# At5g08180 – H/ACA ribonucleoprotein complex subunit 2-like protein in Arabidopsis thaliana

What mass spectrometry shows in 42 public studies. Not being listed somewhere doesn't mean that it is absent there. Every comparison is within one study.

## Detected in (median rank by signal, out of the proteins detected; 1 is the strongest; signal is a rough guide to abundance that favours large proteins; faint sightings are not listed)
* mature pollen [#420 of 3700 (1 study)]
* cultured cells [#520 of 3500 (3 studies, 510 to 2300)]
* embryo [#510 of 1900 (1 study)]
* seed [#1500 of 7800 (1 study)]
* shoot [#1200 of 3800 (2 studies, 560 to 1800)]
* cell suspension culture [#1600 of 4800 (1 study)]
* rosette [#1500 of 3800 (3 studies, 750 to 1600)]
* whole plant [#1900 of 4600 (5 studies, 470 to 2700)]
* seedling [#2100 of 4800 (12 studies, middle half 1500 to 2400)]
* root [#3100 of 6600 (5 studies, 560 to 4100)]

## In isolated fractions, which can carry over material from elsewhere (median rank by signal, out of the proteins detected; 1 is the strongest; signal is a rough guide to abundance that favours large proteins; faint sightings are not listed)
* inflorescence, nuclei-enriched extract [#180 of 3200 (1 study)]
* root, plasma membrane [#400 of 4800 (1 study)]
* leaf, thylakoid membranes [#400 of 2000 (1 study)]
* chloroplasts [#1000 of 3700 (1 study)]
* seed, monosomes [#1700 of 6300 (1 study)]

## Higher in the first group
* phosphate vs phosphite [Arabidopsis thaliana suspension cell cultures]: 1.7-fold (n=4)
* imbibed (48 h) vs freshly harvested seeds, polysomal fraction [seeds of Arabidopsis thaliana accession Col-0]: 5.3-fold (n=3)
* gun1-101 clpc1 double mutant (20 days) vs wild type (11 days) [seedlings of Arabidopsis thaliana Col-0]: 1.6-fold (n=3)
* 48 h phosphate resupply vs continued phosphate starvation [shoots of Arabidopsis thaliana seedlings]: 2.9-fold (n=4)

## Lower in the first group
* Cvi-0 vs Col-0, imbibed seeds, polysomal fraction [seeds of Arabidopsis thaliana accession Cvi-0 vs seeds of Arabidopsis thaliana accession Col-0]: 2.8-fold (n=3)
* nitrogen starvation vs control with nitrogen [Arabidopsis thaliana Col-0 plants]: 3.6-fold (n=4)
* nitrogen starvation vs control with nitrogen, in atg5 knockout [Arabidopsis thaliana plants]: 4.3-fold (n=4)
* nitrogen starvation vs control with nitrogen, in atg7 knockout [Arabidopsis thaliana plants]: 3.9-fold (n=4)
* nitrogen starvation vs control with nitrogen, in atg8 nine-gene mutant [Arabidopsis thaliana plants]: 5.1-fold (n=4)

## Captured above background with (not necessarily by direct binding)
* SPL-GFP anti-GFP pull-down vs input [anti-GFP pull-downs from nuclear extracts of induced inflorescences of Arabidopsis thaliana pSPL:SPL-GFP pAP1:AP1-GR ap1 cal plants at 9 days after induction vs nuclear extracts of induced inflorescences of Arabidopsis thaliana pSPL:SPL-GFP pAP1:AP1-GR ap1 cal plants at 9 days after induction]: 140-fold (n=4)
* AP-3β-GFP pull-down vs GFP alone [anti-GFP pull-downs from 7-day-old Arabidopsis thaliana seedlings expressing AP-3β-GFP vs anti-GFP pull-downs from 7-day-old Arabidopsis thaliana seedlings expressing GFP]: quantified only in AP-3β-GFP (n=2)
* ACINUS-TurboID vs TurboID-YFP control [streptavidin pull-downs from 10-day-old Arabidopsis thaliana seedlings]: 8.7-fold (n=3)
* PININ-TurboID vs TurboID-YFP control [streptavidin pull-downs from 10-day-old Arabidopsis thaliana seedlings]: 3.3-fold (n=3)
* SR45-TurboID vs TurboID-YFP control [streptavidin pull-downs from 10-day-old Arabidopsis thaliana seedlings]: 5.7-fold (n=3)
* RSB-TurboID pull-down vs YFP-TurboID control [streptavidin pull-downs from biotin-treated Arabidopsis thaliana seedlings expressing TurboID fusions]: 16-fold (n=3)
* TurboID-ROP6 pull-down vs TurboID-YFP alone, both IAA-treated [streptavidin pull-downs from 7-day-old Arabidopsis thaliana seedlings expressing TurboID-Venus-ROP6 vs streptavidin pull-downs from 7-day-old Arabidopsis thaliana seedlings expressing TurboID-YFP]: 3.2-fold (n=3)